**Homo sapiens SH3 domain-binding glutamic acid-rich-like protein 3 (SH3BGRL3) (entries 1 to 249 of 1246)**

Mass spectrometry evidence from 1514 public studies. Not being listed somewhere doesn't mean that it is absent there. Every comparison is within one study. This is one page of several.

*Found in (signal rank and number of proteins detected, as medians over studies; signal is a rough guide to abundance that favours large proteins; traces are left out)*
• monocyte-derived mature dendritic cells (Homo sapiens with Human alphaherpesvirus 1)	rank 15 of 3900 (1 study)
• mature monocyte-derived dendritic cells (Homo sapiens with human herpesvirus 1)	rank 16 of 3800 (1 study)
• monocyte-derived mature dendritic cells	rank 19 of 3900 (1 study)
• mature monocyte-derived dendritic cells (Homo sapiens with human herpesvirus 2)	rank 26 of 3800 (1 study)
• monocyte-derived mature dendritic cells (Homo sapiens with Human alphaherpesvirus 2)	rank 29 of 3900 (1 study)
• double-positive cells	rank 41 of 5800 (1 study)
• neurons	rank 43 of 5800 (1 study)
• HMEC-1 cells	rank 33 of 3300 (1 study)
• IMR-90 cells	rank 50 of 7500 (1 study)
• mature monocyte-derived dendritic cells	rank 36 of 3800 (1 study)
• bone marrow mesenchymal progenitor cells	rank 36 of 3500 (1 study)
• microglia	rank 57 of 7200 (1 study)
• skin organoid epidermis	rank 68 of 7100 (1 study)
• MD55A3 cells	rank 77 of 7700 (1 study)
• testicular peritubular cells	rank 46 of 2600 (2 studies, 22 to 69)
• circulating osteoprogenitor cells	rank 49 of 2900 (1 study)
• aortic smooth muscle cells	rank 74 of 5300 (1 study)
• PANC-1 and stellate cell co-culture	rank 55 of 2200 (1 study)
• leukemic stem/progenitor cells	rank 120 of 7800 (1 study)
• melanoma tumor	rank 69 of 2700 (1 study)
• cultured adipocytes	rank 100 of 6000 (1 study)
• A375R cells	rank 100 of 5600 (1 study)
• skeletal muscle interstitial fluid	rank 27 of 380 (1 study)
• lung endothelial cells	rank 130 of 8500 (1 study)
• endothelial colony forming cells	rank 130 of 8300 (1 study)
• MFM223 and MDA-MB-231 cells	rank 130 of 6900 (1 study)
• head and neck squamous cell carcinoma tumor	rank 150 of 9200 (1 study)
• CD3+ T cells	rank 88 of 3100 (1 study)
• bone marrow	rank 100 of 3800 (2 studies, 97 to 100)
• kidney endothelial cells	rank 150 of 8500 (1 study)
• bronchial epithelial cells (Homo sapiens with Severe acute respiratory syndrome coronavirus 2)	rank 120 of 5400 (1 study)
• bronchial epithelial cells (Homo sapiens with Severe acute respiratory syndrome-related coronavirus)	rank 120 of 5400 (1 study)
• SNU-387 cells	rank 130 of 6300 (2 studies, 70 to 200)
• intermediate monocytes	rank 110 of 4100 (1 study)
• lung microvascular endothelial cells	rank 120 of 4600 (1 study)
• platelets	rank 97 of 3100 (7 studies, 37 to 360)
• cardiac endothelial cells	rank 160 of 8400 (1 study)
• mobilized peripheral blood CD34+ cells	rank 160 of 8300 (1 study)
• HEL cells	rank 130 of 5500 (1 study)
• SK-MEL-147 cells	rank 160 of 8000 (1 study)
• monocyte-derived dendritic cells	rank 83 of 2100 (1 study)
• cholangiocytes	rank 160 of 7500 (1 study)
• alveolar type 2 epithelial cells	rank 93 of 2600 (1 study)
• olfactory neuroepithelial cells	rank 99 of 2900 (1 study)
• liver endothelial cells	rank 170 of 8400 (1 study)
• CD8+ CAR-T cells	rank 150 of 6400 (1 study)
• Merkel cell carcinoma xenograft tumor (Homo sapiens with Mus musculus)	rank 200 of 11000 (1 study)
• iPSC-derived astrocytes	rank 160 of 6900 (3 studies, 100 to 1600)
• telencephalic organoids	rank 150 of 5900 (1 study)
• blood outgrowth endothelial cells	rank 180 of 8300 (1 study)
• stratum corneum	rank 120 of 3500 (1 study)
• bronchial epithelial cells	rank 130 of 3700 (3 studies, 71 to 1400)
• intestinal organoid monolayers (Homo sapiens with microbial community)	rank 170 of 6300 (1 study)
• monocytes	rank 110 of 2900 (4 studies, 42 to 380)
• UT-7 cells	rank 160 of 5900 (1 study)
• articular chondrocytes	rank 140 of 4000 (2 studies, 110 to 160)
• tumor interstitial fluid	rank 100 of 2200 (1 study)
• KG-1a cells	rank 170 of 6000 (1 study)
• menstrual blood-derived mesenchymal stem cells	rank 80 of 1300 (1 study)
• skin fibroblasts	rank 150 of 4100 (8 studies, middle half 88 to 290)
• coronary artery endothelial cells	rank 140 of 3900 (4 studies, 90 to 1300)
• dermal lymphatic endothelial cells	rank 160 of 4600 (1 study)
• blood platelets	rank 100 of 1900 (3 studies, 38 to 290)
• RCC4 cells	rank 190 of 6300 (1 study)
• HGEK-16 gingival keratinocytes (Homo sapiens with Aggregatibacter aphrophilus)	rank 140 of 3300 (1 study)
• umbilical cord blood	rank 110 of 2200 (1 study)
• brain endothelial cells	rank 220 of 8500 (1 study)
• OCI cells	rank 130 of 2900 (1 study)
• limbal epithelial stem cells	rank 160 of 4100 (1 study)
• colorectal adenoma	rank 180 of 5200 (2 studies, 160 to 200)
• regulatory T cells	rank 140 of 3100 (1 study)
• LPS141 cells	rank 200 of 6600 (1 study)
• QH cells	rank 150 of 3500 (1 study)
• BEAS-2B cells	rank 180 of 5100 (2 studies, 100 to 260)
• BLM cells	rank 220 of 7700 (1 study)
• THP-1 cells (Homo sapiens with Mycobacterium marinum)	rank 140 of 3100 (1 study)
• ME-1 cells	rank 190 of 5800 (1 study)
• HK-2 cells	rank 180 of 4600 (2 studies, 32 to 320)
• MRC-5 cells	rank 150 of 3500 (3 studies, 98 to 520)
• iPSC-derived midbrain dopaminergic neurons	rank 220 of 6800 (2 studies)
• LX-2 cells	rank 220 of 7300 (2 studies, 220 to 230)
• HGEK-16 gingival keratinocytes	rank 150 of 3100 (1 study)
• PC-3 cells	rank 220 of 6600 (8 studies, middle half 120 to 930)
• skin-derived mast cells	rank 170 of 4100 (1 study)
• brain microvascular endothelial cells	rank 190 of 4900 (5 studies, 170 to 360)
• aortic valve	rank 170 of 3800 (1 study)
• MV4-11 cells	rank 220 of 6300 (6 studies, 120 to 390)
• HEL92.1.7 cells	rank 220 of 5800 (1 study)
• HGEK-16 gingival keratinocytes (Homo sapiens with Aggregatibacter aphrophilus with Aggregatibacter actinomycetemcomitans)	rank 160 of 3300 (1 study)
• adipose-derived stem cells	rank 160 of 3100 (1 study)
• U-87 MG cells	rank 240 of 7400 (3 studies, 180 to 330)
• MEG-01 cells	rank 240 of 7300 (2 studies, 93 to 390)
• aortic endothelial cells	rank 230 of 6100 (2 studies, 160 to 290)
• BJ-5ta cells	rank 230 of 6400 (1 study)
• T cells	rank 180 of 3700 (7 studies, 13 to 1600)
• conventional CD4+ T cells	rank 160 of 3000 (1 study)
• rectal cancer	rank 190 of 4000 (1 study)
• KGN cells	rank 190 of 4100 (3 studies, 91 to 620)
• brown adipocytes	rank 160 of 3100 (1 study)
• Hs68 cells	rank 100 of 1200 (1 study)
• HMy2.C1R cells	rank 260 of 7700 (1 study)
• iPSC-derived macrophages	rank 200 of 4500 (4 studies, 16 to 670)
• tumor-associated macrophages	rank 210 of 4700 (2 studies, 210 to 220)
• myoblasts (Homo sapiens with Zika virus)	rank 180 of 3300 (1 study)
• memory T cells	rank 240 of 5500 (1 study)
• teratoma	rank 190 of 3400 (1 study)
• peripheral blood mononuclear cells	rank 260 of 5900 (5 studies, 18 to 2400)
• SNU-475 cells	rank 110 of 1000 (1 study)
• urine	rank 96 of 810 (14 studies, middle half 71 to 120)
• EA.hy926 cells	rank 300 of 7900 (2 studies, 140 to 470)
• HGEK-16 gingival keratinocytes (Homo sapiens with Aggregatibacter actinomycetemcomitans)	rank 200 of 3300 (1 study)
• epidermis of skin equivalent	rank 210 of 3700 (1 study)
• CD4+ T cells	rank 180 of 2700 (5 studies, 110 to 1900)
• myoblasts	rank 180 of 2700 (2 studies, 170 to 200)
• coronary artery smooth muscle cells	rank 210 of 3600 (2 studies, 170 to 260)
• bronchoalveolar lavage fluid (Homo sapiens with Severe acute respiratory syndrome coronavirus 2)	rank 96 of 720 (1 study)
• HFF-1 cells	rank 250 of 4700 (4 studies, 170 to 980)
• dental pulp stem cells	rank 240 of 4400 (1 study)
• liver metastasis	rank 300 of 7000 (1 study)
• HFF-1 cells (Homo sapiens with Monkeypox virus)	rank 200 of 3000 (1 study)
• AML cells	rank 290 of 6000 (3 studies, 130 to 320)
• SEM cells	rank 340 of 8100 (1 study)
• motor cortex	rank 210 of 3000 (1 study)
• A375 cells	rank 280 of 5500 (15 studies, middle half 170 to 570)
• colon cancer cells	rank 300 of 6100 (1 study)
• OCI-AML5 cells	rank 300 of 5900 (1 study)
• CD8+ T cells	rank 190 of 2400 (4 studies, 63 to 540)
• HepaRG cells	rank 180 of 2200 (3 studies, 160 to 1100)
• colon goblet cells	rank 330 of 6800 (1 study)
• dermal interstitial fluid	rank 140 of 1300 (1 study)
• induced regulatory T cells	rank 240 of 3500 (1 study)
• lymphoma cell lines	rank 390 of 9100 (1 study)
• CA1 region of hippocampus	rank 300 of 5300 (1 study)
• meibomian gland carcinoma cells	rank 250 of 3800 (1 study)
• THP-1 macrophages	rank 240 of 3200 (11 studies, middle half 70 to 590)
• SKM-1 cells	rank 320 of 6000 (1 study)
• mesenchymal stem cells	rank 330 of 6300 (3 studies, 170 to 1700)
• carotid artery	rank 200 of 2200 (1 study)
• HSB-2 cells	rank 240 of 3300 (1 study)
• umbilical vein endothelial cells	rank 270 of 4100 (6 studies, 92 to 550)
• bone marrow leukemic blasts	rank 200 of 2200 (1 study)
• perirhinal cortex	rank 300 of 4900 (1 study)
• RPE1 cells	rank 240 of 3000 (6 studies, 140 to 420)
• pluripotent stem cell-derived neurons	rank 280 of 4100 (1 study)
• Hs 766T cells	rank 220 of 2400 (2 studies, 180 to 260)
• vertebra	rank 340 of 5700 (1 study)
• CD8+ T cell clones	rank 240 of 2800 (1 study)
• Huh7 cells (Homo sapiens with Poliovirus)	rank 190 of 1800 (1 study)
• synovial fibroblasts	rank 290 of 4100 (2 studies, 45 to 540)
• OCI-AML2 cells	rank 330 of 5200 (2 studies, 260 to 410)
• amygdala	rank 190 of 1700 (1 study)
• tonsil	rank 330 of 5000 (1 study)
• skin mast cells	rank 250 of 2900 (1 study)
• intestinal epithelial cell monolayers	rank 340 of 5500 (1 study)
• WM239A cells	rank 390 of 7200 (1 study)
• monocyte-derived macrophages	rank 290 of 3900 (10 studies, middle half 34 to 360)
• peripheral blood leukocytes	rank 300 of 4100 (1 study)
• CD4+ CAR-T cells	rank 340 of 5100 (1 study)
• hESC-derived organoids	rank 400 of 7200 (1 study)
• NT2 cells	rank 380 of 6100 (2 studies, 280 to 470)
• bone marrow mesenchymal stem cells	rank 300 of 4000 (3 studies, 73 to 1000)
• Mono-Mac-6 cells	rank 370 of 6000 (1 study)
• VL-17A cells	rank 390 of 6100 (1 study)
• medulloblastoma tumor	rank 450 of 8300 (1 study)
• thymus	rank 280 of 3100 (1 study)
• activated CD4+ T cells	rank 290 of 3400 (1 study)
• entorhinal cortex	rank 350 of 4800 (1 study)
• kidney tubules	rank 350 of 5000 (1 study)
• leukocytes	rank 150 of 880 (1 study)
• PL-21 cells	rank 390 of 5700 (1 study)
• monocytes (Homo sapiens with Zika virus)	rank 280 of 2800 (1 study)
• H441 cells	rank 450 of 7600 (3 studies, 330 to 940)
• thrombus	rank 250 of 2300 (1 study)
• spleen	rank 300 of 3200 (1 study)
• gingival crevicular fluid	rank 160 of 880 (1 study)
• stem cell-derived islets	rank 360 of 4700 (1 study)
• epithelial cells	rank 280 of 2900 (1 study)
• gastric tumor tissue immune cells	rank 210 of 1600 (1 study)
• lung	rank 300 of 3100 (9 studies, middle half 190 to 610)
• nasal epithelium ALI culture (Homo sapiens with Severe acute respiratory syndrome coronavirus 2)	rank 350 of 4300 (1 study)
• H1299 cells	rank 460 of 7300 (3 studies, 370 to 940)
• H1975 cells	rank 300 of 3000 (1 study)
• AsPC-1 cells	rank 340 of 4000 (3 studies, 290 to 920)
• naive T cells	rank 400 of 5400 (1 study)
• nasal epithelium ALI culture	rank 360 of 4300 (1 study)
• dermal fibroblasts	rank 400 of 5300 (10 studies, middle half 230 to 500)
• Ewing sarcoma cells	rank 470 of 7300 (1 study)
• iPSC-derived myoblasts	rank 420 of 5700 (1 study)
• RS4;11 cells	rank 420 of 5800 (1 study)
• white blood cells	rank 260 of 2100 (2 studies, 43 to 470)
• frontal lobe	rank 310 of 3000 (1 study)
• KG-1 cells	rank 440 of 6000 (1 study)
• CuFi-5 cells	rank 350 of 3700 (1 study)
• 3D intestinal model	rank 190 of 1100 (1 study)
• surgical drain fluid	rank 240 of 1700 (1 study)
• EBC-1 cells	rank 410 of 5000 (2 studies, 310 to 520)
• amniotic fluid cells	rank 250 of 1800 (3 studies, 200 to 370)
• myotubes	rank 300 of 2500 (3 studies, 250 to 450)
• saliva	rank 150 of 640 (14 studies, middle half 120 to 180)
• bone marrow stromal cells	rank 320 of 2800 (2 studies, 120 to 500)
• 3D intestinal model (Homo sapiens with Entamoeba histolytica)	rank 210 of 1200 (1 study)
• pancreatic stroma	rank 270 of 2000 (1 study)
• HBEC3-KT cells	rank 410 of 4600 (1 study)
• lung adenocarcinoma cells	rank 450 of 5600 (3 studies, 440 to 900)
• neutrophils	rank 320 of 2900 (5 studies, 54 to 630)
• amnion	rank 280 of 2100 (1 study)
• Huh7 cells (Homo sapiens with Zika virus)	rank 260 of 1800 (1 study)
• iPSC-derived midbrain progenitor cells	rank 500 of 6700 (1 study)
• SW1463 cells	rank 570 of 8600 (1 study)
• hippocampal graft (Homo sapiens with Mus musculus)	rank 540 of 7600 (1 study)
• H226 cells	rank 350 of 3100 (1 study)
• HUVEC-CS cells	rank 480 of 5900 (1 study)
• jejunal enteroids	rank 510 of 6700 (1 study)
• A431 cells	rank 490 of 6200 (4 studies, 290 to 1200)
• Jurkat cells	rank 450 of 5000 (20 studies, middle half 260 to 1000)
• dorsolateral prefrontal cortex	rank 340 of 2800 (1 study)
• medulloblastoma	rank 560 of 7700 (2 studies, 430 to 690)
• AC16 cells	rank 520 of 6500 (2 studies, 350 to 680)
• ECRF24 cells	rank 370 of 3300 (1 study)
• pheochromocytoma cells	rank 390 of 3600 (1 study)
• peripheral blood leukemia cells	rank 480 of 5600 (3 studies, 380 to 700)
• neural progenitor cells	rank 520 of 6500 (4 studies, 77 to 2800)
• intrahepatic cholangiocarcinoma cell lines	rank 330 of 2700 (1 study)
• nasal secretions	rank 240 of 1400 (1 study)
• pelvis bone marrow	rank 480 of 5500 (1 study)
• PLB-985 cells	rank 500 of 5900 (1 study)
• Panc-1 cells	rank 490 of 5600 (8 studies, middle half 360 to 640)
• foreskin fibroblasts	rank 360 of 3000 (3 studies, 100 to 980)
• astrocytes	rank 410 of 4000 (3 studies, 190 to 1100)
• PSN1 cells	rank 620 of 8900 (1 study)
• THP-1 cells	rank 430 of 4200 (18 studies, middle half 210 to 890)
• CD34+ hematopoietic stem/progenitor cells	rank 550 of 7000 (1 study)
• bronchoalveolar lavage fluid	rank 280 of 1800 (5 studies, 180 to 660)
• cardiac fibroblasts	rank 380 of 3200 (2 studies, 370 to 380)
• lateral ganglionic eminence	rank 180 of 770 (1 study)
• femoral artery	rank 410 of 3600 (1 study)
• BxPC-3 cells	rank 360 of 2800 (4 studies, 140 to 400)
• sonicate fluid	rank 300 of 1900 (2 studies, 51 to 540)
• H4 cells	rank 490 of 5100 (1 study)
• hepatic progenitor cells	rank 400 of 3400 (1 study)
• NCI-H838 cells	rank 390 of 3100 (1 study)
• EOL-1 cells	rank 530 of 5900 (1 study)
• patient-derived glioblastoma cells	rank 440 of 4100 (1 study)
• SET-2 cells	rank 540 of 5900 (1 study)
• AML blasts	rank 500 of 5000 (1 study)
• tear fluid	rank 340 of 2400 (7 studies, 190 to 1300)
• red blood cells	rank 190 of 760 (5 studies, 83 to 290)
• melanoma	rank 600 of 7300 (3 studies, 200 to 2100)
• ascending colon	rank 340 of 2300 (1 study)